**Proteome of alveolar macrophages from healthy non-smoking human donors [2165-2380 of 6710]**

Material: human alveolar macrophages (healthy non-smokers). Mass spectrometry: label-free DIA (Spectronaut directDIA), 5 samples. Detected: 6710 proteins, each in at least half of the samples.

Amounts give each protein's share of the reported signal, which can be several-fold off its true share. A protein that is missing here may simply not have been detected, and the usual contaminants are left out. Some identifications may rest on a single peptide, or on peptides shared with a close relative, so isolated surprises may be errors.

GPD1L (Glycerol-3-phosphate dehydrogenase 1-like protein): 32 ppm; MRPS9 (Small ribosomal subunit protein uS9m): 32 ppm; YME1L1 (ATP-dependent zinc metalloprotease YME1L1): 31 ppm; FAM185A (Protein FAM185A): 31 ppm; SMARCA2 (SWI/SNF-related matrix-associated actin-dependent regulator of chromatin subfamily A member 2): 31 ppm; FNDC3A (Fibronectin type-III domain-containing protein 3A): 31 ppm; SLC25A46 (Mitochondrial outer membrane protein SLC25A46): 31 ppm; CRYBG1 (Beta/gamma crystallin domain-containing protein 1): 31 ppm; ATP5PF (ATP synthase peripheral stalk subunit F6, mitochondrial): 31 ppm; NDUFA7 (NADH dehydrogenase [ubiquinone] 1 alpha subcomplex subunit 7): 31 ppm; MRPL24 (Large ribosomal subunit protein uL24m): 31 ppm; TRAPPC4 (Trafficking protein particle complex subunit 4): 31 ppm; PLRG1 (Pleiotropic regulator 1): 31 ppm; ANO10 (Anoctamin-10): 31 ppm; KIAA2013 (Uncharacterized protein KIAA2013): 31 ppm; EIF4H (Eukaryotic translation initiation factor 4H): 31 ppm; GALE (UDP-glucose 4-epimerase): 31 ppm; LMAN2L (VIP36-like protein): 31 ppm; CASP8 (Caspase-8): 31 ppm; MACROH2A2 (Core histone macro-H2A.2): 31 ppm; VAMP3 (Vesicle-associated membrane protein 3): 31 ppm.
DHRS7B (Dehydrogenase/reductase SDR family member 7B): 31 ppm; ARFIP1 (Arfaptin-1): 31 ppm; ACTR1B (Beta-centractin): 31 ppm; TRIM4 (E3 ubiquitin-protein ligase TRIM4): 31 ppm; SLC29A3 (Equilibrative nucleoside transporter 3): 31 ppm; VPS33B (Vacuolar protein sorting-associated protein 33B): 31 ppm; FLNC (Filamin-C): 31 ppm; TOMM20 (Mitochondrial import receptor subunit TOM20 homolog): 31 ppm; SLC17A5 (Sialin): 31 ppm; TSG101 (Tumor susceptibility gene 101 protein): 31 ppm; ADSS2 (Adenylosuccinate synthetase isozyme 2): 31 ppm; ABCG1 (ATP-binding cassette sub-family G member 1): 31 ppm; DNAJC8 (DnaJ homolog subfamily C member 8): 31 ppm; UFD1 (Ubiquitin recognition factor in ER-associated degradation protein 1): 31 ppm; EXD2 (Exonuclease 3'-5' domain-containing protein 2): 31 ppm; OPLAH (5-oxoprolinase): 31 ppm; KDSR (3-ketodihydrosphingosine reductase): 31 ppm; SH3GL1 (Endophilin-A2): 31 ppm; AP3S1 (AP-3 complex subunit sigma-1): 31 ppm; UBAP2L (Ubiquitin-associated protein 2-like): 31 ppm; GAR1 (H/ACA ribonucleoprotein complex subunit 1): 30 ppm.
GFM2 (Ribosome-releasing factor 2, mitochondrial): 30 ppm; ENO2 (Gamma-enolase): 30 ppm; NUP153 (Nuclear pore complex protein Nup153): 30 ppm; ITGAV (Integrin alpha-V): 30 ppm; COASY (Bifunctional coenzyme A synthase): 30 ppm; TEX264 (Testis-expressed protein 264): 30 ppm; GRSF1 (G-rich sequence factor 1): 30 ppm; NMES1 (Normal mucosa of esophagus-specific gene 1 protein): 30 ppm; PTPA (Serine/threonine-protein phosphatase 2A activator): 30 ppm; TRAPPC11 (Trafficking protein particle complex subunit 11): 30 ppm; TBC1D5 (TBC1 domain family member 5): 30 ppm; GBP5 (Guanylate-binding protein 5): 30 ppm; ACAD8 (Isobutyryl-CoA dehydrogenase, mitochondrial): 30 ppm; PDS5B (Sister chromatid cohesion protein PDS5 homolog B): 30 ppm; FAM3C (Protein FAM3C): 30 ppm; MBOAT7 (Membrane-bound acylglycerophosphatidylinositol O-acyltransferase MBOAT7): 30 ppm; SRRM1 (Serine/arginine repetitive matrix protein 1): 30 ppm; STX5 (Syntaxin-5): 30 ppm; BIN1 (Myc box-dependent-interacting protein 1): 30 ppm; CCZ1B/CCZ1 (Vacuolar fusion protein CCZ1 homolog B): 30 ppm; RBM12 (RNA-binding protein 12): 30 ppm.
PARVB (Beta-parvin): 30 ppm; VPS8 (Vacuolar protein sorting-associated protein 8 homolog): 30 ppm; BLOC1S2 (Biogenesis of lysosome-related organelles complex 1 subunit 2): 30 ppm; PITPNA (Phosphatidylinositol transfer protein alpha isoform): 30 ppm; GMPPA (Mannose-1-phosphate guanylyltransferase regulatory subunit alpha): 30 ppm; SMCHD1 (Structural maintenance of chromosomes flexible hinge domain-containing protein 1): 30 ppm; CLN5 (Bis(monoacylglycero)phosphate synthase CLN5): 30 ppm; CPSF6 (Cleavage and polyadenylation specificity factor subunit 6): 29 ppm; GNB4 (Guanine nucleotide-binding protein subunit beta-4): 29 ppm; MIPEP (Mitochondrial intermediate peptidase): 29 ppm; USP39 (Ubiquitin carboxyl-terminal hydrolase 39): 29 ppm; ME1 (NADP-dependent malic enzyme): 29 ppm; ACSF3 (Malonate--CoA ligase ACSF3, mitochondrial): 29 ppm; PABPC4 (Polyadenylate-binding protein 4): 29 ppm; GBE1 (1,4-alpha-glucan-branching enzyme): 29 ppm; OSBPL1A (Oxysterol-binding protein-related protein 1): 29 ppm; PLAA (Phospholipase A-2-activating protein): 29 ppm; RNASET2 (Ribonuclease T2): 29 ppm; BORCS6 (BLOC-1-related complex subunit 6): 29 ppm; FCGR3A (Low affinity immunoglobulin gamma Fc region receptor III-A): 29 ppm; EMC8 (ER membrane protein complex subunit 8): 29 ppm.
TAOK3 (Serine/threonine-protein kinase TAO3): 29 ppm; DPP9 (Dipeptidyl peptidase 9): 29 ppm; GPA33 (Cell surface A33 antigen): 29 ppm; ABHD14B (Putative protein-lysine deacylase ABHD14B): 29 ppm; KYAT3 (Kynurenine--oxoglutarate transaminase 3): 29 ppm; ASAP1 (Arf-GAP with SH3 domain, ANK repeat and PH domain-containing protein 1): 29 ppm; ATP5F1E/ATP5F1EP2 (ATP synthase F(1) complex subunit epsilon, mitochondrial): 29 ppm; DCTN4 (Dynactin subunit 4): 29 ppm; CDV3 (Protein CDV3 homolog): 29 ppm; DIP2B (Disco-interacting protein 2 homolog B): 29 ppm; SPTLC2 (Serine palmitoyltransferase 2): 29 ppm; GRK3 (G protein-coupled receptor kinase 3): 29 ppm; TXN2 (Thioredoxin, mitochondrial): 29 ppm; HPX (Hemopexin): 29 ppm; PTTG1IP (Pituitary tumor-transforming gene 1 protein-interacting protein): 29 ppm; GOSR2 (Golgi SNAP receptor complex member 2): 29 ppm; CHP1 (Calcineurin B homologous protein 1): 29 ppm; RAB24 (Ras-related protein Rab-24): 29 ppm; COMMD10 (COMM domain-containing protein 10): 29 ppm; CIRBP (Cold-inducible RNA-binding protein): 29 ppm; MRPS5 (Small ribosomal subunit protein uS5m): 29 ppm.
EPN1 (Epsin-1): 29 ppm; UROD (Uroporphyrinogen decarboxylase): 29 ppm; CLPP (ATP-dependent Clp protease proteolytic subunit, mitochondrial): 29 ppm; LRBA (Lipopolysaccharide-responsive and beige-like anchor protein): 29 ppm; STK24 (Serine/threonine-protein kinase 24): 29 ppm; UMPS (Uridine 5'-monophosphate synthase): 29 ppm; PSMD5 (26S proteasome non-ATPase regulatory subunit 5): 28 ppm; MRPL44 (Large ribosomal subunit protein mL44): 28 ppm; CYP51A1 (Lanosterol 14-alpha demethylase): 28 ppm; GLRX (Glutaredoxin-1): 28 ppm; GNA11 (Guanine nucleotide-binding protein subunit alpha-11): 28 ppm; MRPS7 (Small ribosomal subunit protein uS7m): 28 ppm; AP1G2 (AP-1 complex subunit gamma-like 2): 28 ppm; SELENOT (Thioredoxin reductase-like selenoprotein T): 28 ppm; SMS (Spermine synthase): 28 ppm; PTRH2 (Peptidyl-tRNA hydrolase 2, mitochondrial): 28 ppm; TMEM192 (Transmembrane protein 192): 28 ppm; ARL2 (ADP-ribosylation factor-like protein 2): 28 ppm; NPC1 (NPC intracellular cholesterol transporter 1): 28 ppm; PDS5A (Sister chromatid cohesion protein PDS5 homolog A): 28 ppm; MAN1B1 (Endoplasmic reticulum mannosyl-oligosaccharide 1,2-alpha-mannosidase): 28 ppm.
SPATA20 (Spermatogenesis-associated protein 20): 28 ppm; MRPS31 (Small ribosomal subunit protein mS31): 28 ppm; TMEM160 (Transmembrane protein 160): 28 ppm; HDHD3 (Haloacid dehalogenase-like hydrolase domain-containing protein 3): 28 ppm; SPATS2L (SPATS2-like protein): 28 ppm; EEFSEC (Selenocysteine-specific elongation factor): 28 ppm; TRAM1 (Translocating chain-associated membrane protein 1): 28 ppm; RNPS1 (RNA-binding protein with serine-rich domain 1): 28 ppm; PRMT5 (Protein arginine N-methyltransferase 5): 28 ppm; HIP1 (Huntingtin-interacting protein 1): 28 ppm; NSFL1C (NSFL1 cofactor p47): 28 ppm; SRSF10 (Serine/arginine-rich splicing factor 10): 28 ppm; LMF2 (Lipase maturation factor 2): 28 ppm; PON2 (Serum paraoxonase/arylesterase 2): 28 ppm; HERC4 (Probable E3 ubiquitin-protein ligase HERC4): 28 ppm; COMMD3 (COMM domain-containing protein 3): 28 ppm; UNC45A (Protein unc-45 homolog A): 28 ppm; LIMS1 (LIM and senescent cell antigen-like-containing domain protein 1): 28 ppm; SCAMP1 (Secretory carrier-associated membrane protein 1): 27 ppm; RAP1GDS1 (Rap1 GTPase-GDP dissociation stimulator 1): 27 ppm; OXR1 (Oxidation resistance protein 1): 27 ppm.
PADI2 (Protein-arginine deiminase type-2): 27 ppm; COX7A2L (Cytochrome c oxidase subunit 7A2-like, mitochondrial): 27 ppm; DOP1B (Protein DOP1B): 27 ppm; DUSP3 (Dual specificity protein phosphatase 3): 27 ppm; DERA (Deoxyribose-phosphate aldolase): 27 ppm; SPG7 (Mitochondrial inner membrane m-AAA protease component paraplegin): 27 ppm; NAXE (NAD(P)H-hydrate epimerase): 27 ppm; MPC1 (Mitochondrial pyruvate carrier 1): 27 ppm; THUMPD1 (THUMP domain-containing protein 1): 27 ppm; PTGS1 (Prostaglandin G/H synthase 1): 27 ppm; CLPX (ATP-dependent clpX-like chaperone, mitochondrial): 27 ppm; DDT (D-dopachrome decarboxylase): 27 ppm; COPS2 (COP9 signalosome complex subunit 2): 27 ppm; COX7A2 (Cytochrome c oxidase subunit 7A2, mitochondrial): 27 ppm; GDE1 (Glycerophosphodiester phosphodiesterase 1): 27 ppm; TMT1A (Thiol S-methyltransferase TMT1A): 27 ppm; UBA7 (Ubiquitin-like modifier-activating enzyme 7): 27 ppm; STK39 (STE20/SPS1-related proline-alanine-rich protein kinase): 27 ppm; CERT1 (Ceramide transfer protein): 27 ppm; NFU1 (NFU1 iron-sulfur cluster scaffold homolog, mitochondrial): 27 ppm; ACAT2 (Acetyl-CoA acetyltransferase, cytosolic): 27 ppm.
VKORC1 (Vitamin K epoxide reductase complex subunit 1): 27 ppm; H3C15 (Histone H3.2): 27 ppm; PLCB3 (1-phosphatidylinositol 4,5-bisphosphate phosphodiesterase beta-3): 27 ppm; CRKL (Crk-like protein): 27 ppm; KPNA3 (Importin subunit alpha-4): 27 ppm; HECTD3 (E3 ubiquitin-protein ligase HECTD3): 27 ppm; CBL (E3 ubiquitin-protein ligase CBL): 27 ppm; SNW1 (SNW domain-containing protein 1): 27 ppm; SORD (Sorbitol dehydrogenase): 27 ppm; NDUFS4 (NADH dehydrogenase [ubiquinone] iron-sulfur protein 4, mitochondrial): 27 ppm; TAPBPL (Tapasin-related protein): 27 ppm; HP (Haptoglobin): 27 ppm; ZNF207 (BUB3-interacting and GLEBS motif-containing protein ZNF207): 27 ppm; ARMC10 (Armadillo repeat-containing protein 10): 27 ppm; HNRNPLL (Heterogeneous nuclear ribonucleoprotein L-like): 27 ppm; FAHD2A (Oxaloacetate tautomerase FAHD2A, mitochondrial): 27 ppm; TRIP11 (Thyroid receptor-interacting protein 11): 27 ppm; STARD3 (StAR-related lipid transfer protein 3): 27 ppm; NDUFB4 (NADH dehydrogenase [ubiquinone] 1 beta subcomplex subunit 4): 27 ppm; TTR (Transthyretin): 27 ppm; PLG (Plasminogen): 27 ppm.
CSNK2A2 (Casein kinase II subunit alpha'): 27 ppm; SHC1 (SHC-transforming protein 1): 27 ppm; DHRSX (Polyprenol dehydrogenase): 26 ppm; AMPD2 (AMP deaminase 2): 26 ppm; GBP6 (Guanylate-binding protein 6): 26 ppm; NRAS (GTPase NRas): 26 ppm; BAG6 (Large proline-rich protein BAG6): 26 ppm; IRF5 (Interferon regulatory factor 5): 26 ppm; MCTS1 (Malignant T-cell-amplified sequence 1): 26 ppm; LDAH (Lipid droplet-associated hydrolase): 26 ppm; STARD3NL (STARD3 N-terminal-like protein): 26 ppm; TREX1 (Three-prime repair exonuclease 1): 26 ppm; TOMM22 (Mitochondrial import receptor subunit TOM22 homolog): 26 ppm; SGPP1 (Sphingosine-1-phosphate phosphatase 1): 26 ppm; CD59 (CD59 glycoprotein): 26 ppm; XPNPEP1 (Xaa-Pro aminopeptidase 1): 26 ppm; PPP1R9B (Neurabin-2): 26 ppm; NDUFAF4 (NADH dehydrogenase [ubiquinone] 1 alpha subcomplex assembly factor 4): 26 ppm; EEF1E1 (Eukaryotic translation elongation factor 1 epsilon-1): 26 ppm; MRPS35 (Small ribosomal subunit protein mS35): 26 ppm; FUNDC2 (FUN14 domain-containing protein 2): 26 ppm.
NDUFA2 (NADH dehydrogenase [ubiquinone] 1 alpha subcomplex subunit 2): 26 ppm; ICAM1 (Intercellular adhesion molecule 1): 26 ppm; MRPL11 (Large ribosomal subunit protein uL11m): 26 ppm; GIMAP4 (GTPase IMAP family member 4): 26 ppm; NUMB (Protein numb homolog): 26 ppm; TMEM106B (Transmembrane protein 106B): 26 ppm.